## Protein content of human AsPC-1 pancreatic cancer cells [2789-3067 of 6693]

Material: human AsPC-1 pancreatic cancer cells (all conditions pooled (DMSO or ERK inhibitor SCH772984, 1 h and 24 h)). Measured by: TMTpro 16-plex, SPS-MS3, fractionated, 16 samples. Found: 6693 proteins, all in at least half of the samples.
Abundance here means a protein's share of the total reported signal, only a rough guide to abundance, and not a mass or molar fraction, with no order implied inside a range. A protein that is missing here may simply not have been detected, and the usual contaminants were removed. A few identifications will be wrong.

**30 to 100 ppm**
- AAMP
- AARSD1
- ACAD9
- ACSF3
- ADAP1
- ADPGK
- ADPRS
- AFTPH
- AIDA
- AKT1S1
- ANAPC1
- ANKRD17
- ARAF
- ARHGEF28
- ARMC6
- ARRDC1
- ATAD2
- ATE1
- ATP6V1D
- ATP6V1F
- ATP9A
- BCAR1
- BCCIP
- BCL2L13
- BCR
- BRK1
- C11orf68
- C11orf98
- C9orf78
- CALCOCO1
- CANT1
- CASK
- CASP6
- CASP8
- CCDC117
- CD151
- CD63
- CDHR2
- CDK13
- CDK7
- CEP128
- CETN2
- CFDP1
- CHCHD2/CHCHD2P9
- CHCHD5
- CIBAR1
- CNNM3
- COA6
- COPS7B
- COX20
- CPOX
- CRTC1
- CST3
- CTNNB1
- CTTNBP2NL
- CWC22
- DCAF7
- DDI2
- DDRGK1
- DDX52
- DHRS3
- DHX37
- DLG5
- DNAJB14
- DNPH1
- DOCK7
- DPEP1
- DPM1
- DUSP12
- EARS2
- EIF2B2
- EIF2B3
- EIF2B5
- EIF2D
- EIF4G3
- EIPR1
- ELP4
- EMC2
- EPN1
- EPS15L1
- ERC1
- ESF1
- FAM50A
- FBXO22
- FOXK1
- GABPA
- GBP1
- GFM2
- GLRX5
- GLYR1
- GNAI3
- GOLGA2
- GOLM1
- GON7
- GPX8
- GRIPAP1
- GTF2E1
- GTF3C4
- GYS1
- HDHD5
- HEBP1
- HS1BP3
- HSPA2
- INTS14
- INTS4
- INTS5
- IRGQ
- ITGB8
- ITSN1
- ITSN2
- KDSR
- KIAA1671
- KIF16B
- KIF23
- KLF5
- KNOP1
- KPNA3
- LAMC2
- LCLAT1
- LDLR
- LGMN
- LLGL2
- LRRC1
- LSM6
- LSS
- LYPLA2
- MAN1B1
- MEAK7
- MECP2
- METTL13
- MGLL
- MICU1
- MICU2
- MKI67
- MMS19
- MMTAG2
- MRPL16
- MRPL22
- MRPL24
- MRPL41
- MRPL48
- MRPS18A
- MRPS23
- MRPS30
- MRPS31
- MSH3
- MST1R
- MTIF2
- MVD
- MYO19
- NCK1
- NDC1
- NDUFB5
- NDUFS4
- NELFA
- NEMF
- NMT2
- NOM1
- NOP14
- NRBP1
- NT5C2
- NUDT2
- NUP88
- OGFR
- ORC2
- ORC5
- OSGEP
- OTUD4
- OTULIN
- OXR1
- PACS1
- PAK1
- PAK1IP1
- PATL1
- PCNT
- PEX14
- PFDN4
- PHAX
- PHF14
- PHF5A
- PHYH
- PIP4K2B
- PLAU
- PLBD1
- PPAT
- PPIE
- PPIG
- PPP1R2/PPP1R2B
- PPP1R21
- PPP1R9B
- PQBP1
- PRORP
- PRPSAP1
- PRPSAP2
- PUDP
- RAB21
- RABEP1
- RABEP2
- RBBP9
- RBCK1
- RBM15
- RCOR1
- RDH11
- RHOF
- RHPN2
- RICTOR
- RMDN2
- RNF126
- RPE
- RPIA
- RPL37
- RPL7L1
- RRP8
- S100A16
- SCCPDH
- SCYL2
- SDC1
- SEC62
- SGPL1
- SH3BP1
- SIRT2
- SLC12A7
- SLC26A2
- SLC39A11
- SMYD5
- SP100
- SPG7
- SREK1
- SRGAP1
- SRXN1
- STAT3
- STEEP1
- STOM
- STX18
- SUGP1
- SUMO2
- SURF4
- SYNRG
- TCAF1
- TCIRG1
- TEX264
- TFIP11
- THG1L
- TNFRSF12A
- TOM1L1
- TOR4A
- TRAPPC12
- TRIM33
- TRMT5
- TRNT1
- TXN2
- TXNL4A
- UBE2H
- UBE2Q1
- UBN2
- UNC93B1
- UQCC1
- UQCRH/UQCRHL
- URB2
- UROD
- USP4
- UTP6
- VPS25
- VPS26B
- VPS4B
- WDR18
- WDR4
- WDR46
- WDR6
- WNK1
- XRCC1
- XRCC4
- YARS2
- ZC3H13
- ZC3HC1
- ZMIZ2
- ZMYM3
- ZRANB2
- ZWILCH